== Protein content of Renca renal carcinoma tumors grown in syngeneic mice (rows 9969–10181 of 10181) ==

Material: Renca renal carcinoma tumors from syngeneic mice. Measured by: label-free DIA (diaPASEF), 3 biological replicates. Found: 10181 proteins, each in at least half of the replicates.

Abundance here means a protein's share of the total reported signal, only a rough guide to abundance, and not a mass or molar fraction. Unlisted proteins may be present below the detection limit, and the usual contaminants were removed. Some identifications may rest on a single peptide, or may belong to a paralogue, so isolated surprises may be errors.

* Srd5a1, 3-oxo-5-alpha-steroid 4-dehydrogenase 1 — 0.4 ppm
* Vash1, Tubulinyl-Tyr carboxypeptidase 1 — 0.4 ppm
* Ubox5, RING finger protein 37 — 0.4 ppm
* Arhgef37, Rho guanine nucleotide exchange factor 37 — 0.4 ppm
* Il1rl2, Interleukin-1 receptor-like 2 — 0.4 ppm
* Gpr35, G-protein coupled receptor 35 — 0.39 ppm
* Cbx2, Chromobox protein homolog 2 — 0.39 ppm
* Nudt15, Nucleotide triphosphate diphosphatase NUDT15 — 0.39 ppm
* Zfp36, mRNA decay activator protein ZFP36 — 0.38 ppm
* Cebpd, CCAAT/enhancer-binding protein delta — 0.38 ppm
* Tmem47, Transmembrane protein 47 — 0.38 ppm, found in 2 of 3
* Bbs4, BBSome complex member BBS4 — 0.38 ppm, found in 2 of 3
* Ralgps2, Ras-specific guanine nucleotide-releasing factor RalGPS2 — 0.38 ppm
* Plscr2, Phospholipid scramblase 2 — 0.38 ppm
* Lrrc32, Transforming growth factor beta activator LRRC32 — 0.37 ppm
* Znf628, Zinc finger protein 628 — 0.37 ppm
* Nbea, Neurobeachin — 0.37 ppm, found in 2 of 3
* Pdik1l, Serine/threonine-protein kinase PDIK1L — 0.37 ppm
* Rps6ka6, Ribosomal protein S6 kinase alpha-6 — 0.37 ppm, found in 2 of 3
* Moxd1, DBH-like monooxygenase protein 1 — 0.37 ppm, found in 2 of 3
* Ppp1r15b, Protein phosphatase 1 regulatory subunit 15B — 0.36 ppm
* Clcn2, Chloride channel protein 2 — 0.36 ppm
* Foxs1, Forkhead box protein S1 — 0.36 ppm, found in 2 of 3
* Ceacam10, Cell adhesion molecule CEACAM10 — 0.36 ppm, found in 2 of 3
* Ptp4a3, Protein tyrosine phosphatase type IVA 3 — 0.36 ppm
* Mogat2, 2-acylglycerol O-acyltransferase 2 — 0.36 ppm, found in 2 of 3
* Zdhhc9, Palmitoyltransferase ZDHHC9 — 0.36 ppm
* Pimreg, Protein PIMREG — 0.35 ppm, found in 2 of 3
* Il18r1, Interleukin-18 receptor 1 — 0.35 ppm
* Esrrb, Steroid hormone receptor ERR2 — 0.35 ppm, found in 2 of 3
* Slc36a2, Proton-coupled amino acid transporter 2 — 0.35 ppm
* Shroom3, Protein Shroom3 — 0.35 ppm
* Syn1, Synapsin-1 — 0.35 ppm, found in 2 of 3
* Znf32, Zinc finger protein 32 — 0.35 ppm
* Msantd3, Myb/SANT-like DNA-binding domain-containing protein 3 — 0.35 ppm, found in 2 of 3
* Phf13, PHD finger protein 13 — 0.34 ppm, found in 2 of 3
* Aire, Autoimmune regulator — 0.34 ppm, found in 2 of 3
* Egfl7, Epidermal growth factor-like protein 7 — 0.34 ppm
* Pxmp2, Peroxisomal membrane protein 2 — 0.34 ppm
* Acvr1b, Activin receptor type-1B — 0.34 ppm, found in 2 of 3
* Hivep1, Zinc finger protein 40 — 0.34 ppm, found in 2 of 3
* Snrnp35, U11/U12 small nuclear ribonucleoprotein 35 kDa protein — 0.34 ppm
* Arhgap42, Rho GTPase-activating protein 42 — 0.34 ppm, found in 2 of 3
* Cxcl1, Growth-regulated alpha protein — 0.34 ppm, found in 2 of 3
* Lat2, Linker for activation of T-cells family member 2 — 0.34 ppm, found in 2 of 3
* Zc3h12a, Endoribonuclease ZC3H12A — 0.34 ppm
* Hoxc10, Homeobox protein Hox-C10 — 0.34 ppm
* Sema6d, Semaphorin-6D — 0.33 ppm, found in 2 of 3
* Ttbk2, Tau-tubulin kinase 2 — 0.33 ppm, found in 2 of 3
* Mex3c, RNA-binding E3 ubiquitin-protein ligase MEX3C — 0.33 ppm, found in 2 of 3
* Mybl2, Myb-related protein B — 0.33 ppm, found in 2 of 3
* Obscn, Obscurin — 0.33 ppm
* Pi16, Peptidase inhibitor 16 — 0.33 ppm, found in 2 of 3
* Cgref1, Cell growth regulator with EF hand domain protein 1 — 0.33 ppm, found in 2 of 3
* Snapc2, snRNA-activating protein complex subunit 2 — 0.33 ppm
* Cdk15, Cyclin-dependent kinase 15 — 0.33 ppm, found in 2 of 3
* Ssx2ip, Afadin- and alpha-actinin-binding protein — 0.33 ppm, found in 2 of 3
* Srpx2, Sushi repeat-containing protein SRPX2 — 0.33 ppm, found in 2 of 3
* Mmgt2, Membrane magnesium transporter 2 — 0.33 ppm
* Fancm, Fanconi anemia group M protein homolog — 0.32 ppm
* Ctsf, Cathepsin F — 0.32 ppm
* Plcl1, Inactive phospholipase C-like protein 1 — 0.32 ppm, found in 2 of 3
* Hic1, Hypermethylated in cancer 1 protein — 0.32 ppm, found in 2 of 3
* Traf3ip3, TRAF3-interacting JNK-activating modulator — 0.32 ppm, found in 2 of 3
* Tmco4, Transmembrane and coiled-coil domain-containing protein 4 — 0.32 ppm
* Nek8, Serine/threonine-protein kinase Nek8 — 0.32 ppm
* Slc9c1, Solute carrier family 9 member C1 — 0.32 ppm
* Gng3, Guanine nucleotide-binding protein G(I)/G(S)/G(O) subunit gamma-3 — 0.32 ppm, found in 2 of 3
* Ctnnd2, Catenin delta-2 — 0.32 ppm
* Spry1, Protein sprouty homolog 1 — 0.31 ppm
* Ppp1r3f, Protein phosphatase 1 regulatory subunit 3F — 0.31 ppm, found in 2 of 3
* Pdcd1, Programmed cell death protein 1 — 0.31 ppm, found in 2 of 3
* Cxxc5, CXXC-type zinc finger protein 5 — 0.31 ppm
* Nwd1, NACHT domain- and WD repeat-containing protein 1 — 0.3 ppm
* Znf146, Zinc finger protein OZF — 0.3 ppm, found in 2 of 3
* Septin3, Neuronal-specific septin-3 — 0.3 ppm, found in 2 of 3
* Zfp37, Zinc finger protein 37 — 0.3 ppm
* Zfp60, Zinc finger protein 60 — 0.3 ppm, found in 2 of 3
* Lcorl, Ligand-dependent nuclear receptor corepressor-like protein — 0.3 ppm
* Corin, Atrial natriuretic peptide-converting enzyme — 0.29 ppm
* Socs6, Suppressor of cytokine signaling 6 — 0.29 ppm, found in 2 of 3
* Kmt5c, Histone-lysine N-methyltransferase KMT5C — 0.29 ppm, found in 2 of 3
* Slc16a6, Monocarboxylate transporter 7 — 0.29 ppm, found in 2 of 3
* Lats2, Serine/threonine-protein kinase LATS2 — 0.29 ppm, found in 2 of 3
* G6pd2, Glucose-6-phosphate 1-dehydrogenase 2 — 0.28 ppm
* Mfhas1, Malignant fibrous histiocytoma-amplified sequence 1 homolog — 0.28 ppm
* Ribc2, RIB43A-like with coiled-coils protein 2 — 0.28 ppm
* Ghr, Growth hormone receptor — 0.28 ppm, found in 2 of 3
* Kiaa0753, Protein moonraker — 0.28 ppm
* Pcnx1, Pecanex-like protein 1 — 0.28 ppm, found in 2 of 3
* Akap5, A-kinase anchor protein 5 — 0.27 ppm
* Mctp2, Multiple C2 and transmembrane domain-containing protein 2 — 0.27 ppm, found in 2 of 3
* Ecscr, Endothelial cell-specific chemotaxis regulator — 0.27 ppm
* Rims2, Regulating synaptic membrane exocytosis protein 2 — 0.27 ppm, found in 2 of 3
* Elovl6, Very long chain fatty acid elongase 6 — 0.27 ppm, found in 2 of 3
* E2f1, Transcription factor E2F1 — 0.27 ppm
* Leng9, Leukocyte receptor cluster member 9 — 0.27 ppm, found in 2 of 3
* Chst15, Carbohydrate sulfotransferase 15 — 0.27 ppm, found in 2 of 3
* Zbtb17, Zinc finger and BTB domain-containing protein 17 — 0.26 ppm
* Hipk1, Homeodomain-interacting protein kinase 1 — 0.26 ppm, found in 2 of 3
* Nupr1, Nuclear protein 1 — 0.26 ppm
* Epha3, Ephrin type-A receptor 3 — 0.26 ppm, found in 2 of 3
* C1rb, Complement C1r-B subcomponent — 0.26 ppm, found in 2 of 3
* Cyp26b1, Cytochrome P450 26B1 — 0.25 ppm, found in 2 of 3
* Znf526, Zinc finger protein 526 — 0.25 ppm, found in 2 of 3
* Cadm3, Cell adhesion molecule 3 — 0.25 ppm
* Rbak, RB-associated KRAB zinc finger protein — 0.25 ppm
* Tek, Angiopoietin-1 receptor — 0.25 ppm, found in 2 of 3
* Rab11fip3, Rab11 family-interacting protein 3 — 0.25 ppm, found in 2 of 3
* Sanbr, SANT and BTB domain regulator of class switch recombination — 0.24 ppm, found in 2 of 3
* Tns4, Tensin-4 — 0.24 ppm, found in 2 of 3
* Angpt4, Angiopoietin-4 — 0.24 ppm, found in 2 of 3
* Ap1m2, AP-1 complex subunit mu-2 — 0.24 ppm, found in 2 of 3
* Abca13, ATP-binding cassette sub-family A member 13 — 0.24 ppm
* Znf271, Zinc finger protein 271 — 0.24 ppm
* Arl5c, ADP-ribosylation factor-like protein 5C — 0.24 ppm, found in 2 of 3
* Cyp2u1, Cytochrome P450 2U1 — 0.24 ppm, found in 2 of 3
* Stab2, Stabilin-2 — 0.24 ppm, found in 2 of 3
* Lhx4, LIM/homeobox protein Lhx4 — 0.24 ppm, found in 2 of 3
* Asb7, Ankyrin repeat and SOCS box protein 7 — 0.23 ppm, found in 2 of 3
* Gnb5, Guanine nucleotide-binding protein subunit beta-5 — 0.23 ppm, found in 2 of 3
* Tet3, Methylcytosine dioxygenase TET3 — 0.23 ppm, found in 2 of 3
* Rab38, Ras-related protein Rab-38 — 0.23 ppm, found in 2 of 3
* Sulf2, Extracellular sulfatase Sulf-2 — 0.22 ppm, found in 2 of 3
* Lmod1, Leiomodin-1 — 0.22 ppm
* Cflar, CASP8 and FADD-like apoptosis regulator — 0.22 ppm, found in 2 of 3
* Hamp, Hepcidin — 0.22 ppm, found in 2 of 3
* Tmem134, Transmembrane protein 134 — 0.21 ppm, found in 2 of 3
* Cd320, CD320 antigen — 0.21 ppm, found in 2 of 3
* Arhgef39, Rho guanine nucleotide exchange factor 39 — 0.21 ppm, found in 2 of 3
* Igsf10, Immunoglobulin superfamily member 10 — 0.21 ppm
* Hmgn1, Non-histone chromosomal protein HMG-14 — 0.21 ppm, found in 2 of 3
* Slf1, SMC5-SMC6 complex localization factor protein 1 — 0.2 ppm, found in 2 of 3
* Znf354b, Zinc finger protein 354B — 0.2 ppm, found in 2 of 3
* Lsr, Lipolysis-stimulated lipoprotein receptor — 0.2 ppm
* Q9D8L0, Uncharacterized protein C11orf52 homolog — 0.2 ppm
* Homez, Homeobox and leucine zipper protein Homez — 0.2 ppm, found in 2 of 3
* Ccdc82, Coiled-coil domain-containing protein 82 — 0.19 ppm, found in 2 of 3
* Cmc4, Cx9C motif-containing protein 4 — 0.19 ppm
* Ttll5, Tubulin polyglutamylase TTLL5 — 0.19 ppm, found in 2 of 3
* Chst1, Carbohydrate sulfotransferase 1 — 0.19 ppm, found in 2 of 3
* Malrd1, MAM and LDL-receptor class A domain-containing protein 1 — 0.19 ppm, found in 2 of 3
* Slc24a4, Sodium/potassium/calcium exchanger 4 — 0.18 ppm, found in 2 of 3
* Zfp14, Zinc finger protein 14 — 0.18 ppm
* Ttll7, Tubulin polyglutamylase TTLL7 — 0.18 ppm, found in 2 of 3
* Znf445, Zinc finger protein 445 — 0.18 ppm, found in 2 of 3
* Myo15a, Unconventional myosin-XV — 0.18 ppm
* Slc4a4, Electrogenic sodium bicarbonate cotransporter 1 — 0.17 ppm, found in 2 of 3
* Dyrk1b, Dual specificity tyrosine-phosphorylation-regulated kinase 1B — 0.17 ppm, found in 2 of 3
* Slc50a1, Sugar transporter SWEET1 — 0.17 ppm, found in 2 of 3
* Kif7, Kinesin-like protein KIF7 — 0.17 ppm, found in 2 of 3
* Lepr, Leptin receptor — 0.17 ppm
* Bmp10, Bone morphogenetic protein 10 — 0.16 ppm, found in 2 of 3
* Sfrp2, Secreted frizzled-related protein 2 — 0.16 ppm, found in 2 of 3
* Cmtm8, CKLF-like MARVEL transmembrane domain-containing protein 8 — 0.16 ppm, found in 2 of 3
* Mapk6, Mitogen-activated protein kinase 6 — 0.15 ppm
* Prex2, Phosphatidylinositol 3,4,5-trisphosphate-dependent Rac exchanger 2 protein — 0.14 ppm
* Rsc1a1, Regulatory solute carrier protein family 1 member 1 — 0.14 ppm, found in 2 of 3
* Wnt5a/Wnt5b, Protein Wnt-5a — 0.14 ppm, found in 2 of 3
* Lrfn4, Leucine-rich repeat and fibronectin type-III domain-containing protein 4 — 0.13 ppm, found in 2 of 3
* Q8R3C1, Uncharacterized protein C2orf42 homolog — 0.13 ppm
* Nsun3, tRNA (cytosine(34)-C(5))-methyltransferase, mitochondrial — 0.13 ppm, found in 2 of 3
* Gjc1, Gap junction gamma-1 protein — 0.13 ppm, found in 2 of 3
* Kcnu1, Potassium channel subfamily U member 1 — 0.13 ppm, found in 2 of 3
* Nrip1, Nuclear receptor-interacting protein 1 — 0.13 ppm, found in 2 of 3
* Syt1, Synaptotagmin-1 — 0.12 ppm
* Abca12, Glucosylceramide transporter ABCA12 — 0.12 ppm
* Zfp54, Zinc finger protein 54 — 0.12 ppm
* Ccr10, C-C chemokine receptor type 10 — 0.12 ppm
* Tspan1, Tetraspanin-1 — 0.12 ppm
* Slc1a2, Excitatory amino acid transporter 2 — 0.11 ppm, found in 2 of 3
* Sytl4, Synaptotagmin-like protein 4 — 0.11 ppm, found in 2 of 3
* Ankrd33b, Ankyrin repeat domain-containing protein 33B — 0.11 ppm, found in 2 of 3
* Reg3g, Regenerating islet-derived protein 3-gamma — 0.11 ppm, found in 2 of 3
* Dyrk2, Dual specificity tyrosine-phosphorylation-regulated kinase 2 — 0.1 ppm, found in 2 of 3
* Q9CRW3, UPF0538 protein C2orf76 homolog — 0.099 ppm, found in 2 of 3
* Nr1h3, Oxysterols receptor LXR-alpha — 0.094 ppm
* Comp, Cartilage oligomeric matrix protein — 0.094 ppm, found in 2 of 3
* Vmn2r26, Vomeronasal type-2 receptor 26 — 0.093 ppm, found in 2 of 3
* Bank1, B-cell scaffold protein with ankyrin repeats — 0.093 ppm, found in 2 of 3
* P0C913, Overexpressed in colon carcinoma 1 protein homolog — 0.092 ppm, found in 2 of 3
* Cysrt1, Cysteine-rich tail protein 1 — 0.089 ppm, found in 2 of 3
* Olfm1, Noelin — 0.086 ppm, found in 2 of 3
* Q8K207, Uncharacterized protein C1orf21 homolog — 0.083 ppm, found in 2 of 3
* ODAD3, Outer dynein arm-docking complex subunit 3 — 0.08 ppm
* Ust, Uronyl 2-sulfotransferase — 0.08 ppm, found in 2 of 3
* Caprin2, Caprin-2 — 0.078 ppm, found in 2 of 3
* Spag1, Sperm-associated antigen 1 — 0.078 ppm, found in 2 of 3
* Atp5mc1, ATP synthase F(0) complex subunit C1, mitochondrial — 0.077 ppm
* Hamp2, Hepcidin-2 — 0.072 ppm
* Foxa2, Hepatocyte nuclear factor 3-beta — 0.07 ppm, found in 2 of 3
* Exd1, piRNA biogenesis protein EXD1 — 0.062 ppm, found in 2 of 3
* Slc39a4, Zinc transporter ZIP4 — 0.061 ppm
* Marchf1, E3 ubiquitin-protein ligase MARCHF1 — 0.061 ppm, found in 2 of 3
* Nell2, Protein kinase C-binding protein NELL2 — 0.061 ppm, found in 2 of 3
* Ogfrl1, Opioid growth factor receptor-like protein 1 — 0.059 ppm, found in 2 of 3
* Vgll3, Transcription cofactor vestigial-like protein 3 — 0.058 ppm, found in 2 of 3
* Tdrd12, Putative ATP-dependent RNA helicase TDRD12 — 0.054 ppm
* Hlx, H2.0-like homeobox protein — 0.05 ppm, found in 2 of 3
* Dnai3, Dynein axonemal intermediate chain 3 — 0.049 ppm, found in 2 of 3
* Syce2, Synaptonemal complex central element protein 2 — 0.049 ppm
* Per3, Period circadian protein homolog 3 — 0.048 ppm, found in 2 of 3
* Pappa, Pappalysin-1 — 0.045 ppm, found in 2 of 3
* Znf423, Zinc finger protein 423 — 0.045 ppm, found in 2 of 3
* Adamts7, A disintegrin and metalloproteinase with thrombospondin motifs 7 — 0.043 ppm, found in 2 of 3
* Nat1, Arylamine N-acetyltransferase 1 — 0.042 ppm, found in 2 of 3
* Eif2ak1, Eukaryotic translation initiation factor 2-alpha kinase 1 — 0.04 ppm, found in 2 of 3
* Nat8f2, N-acetyltransferase family 8 member 2 — 0.04 ppm, found in 2 of 3
* Smco2, Single-pass membrane and coiled-coil domain-containing protein 2 — 0.039 ppm, found in 2 of 3
* Tekt2, Tektin-2 — 0.037 ppm, found in 2 of 3
* Efna3, Ephrin-A3 — 0.029 ppm, found in 2 of 3
* Cckar, Cholecystokinin receptor type A — 0.025 ppm, found in 2 of 3
* Pik3c2g, Phosphatidylinositol 3-kinase C2 domain-containing subunit gamma — 0.021 ppm, found in 2 of 3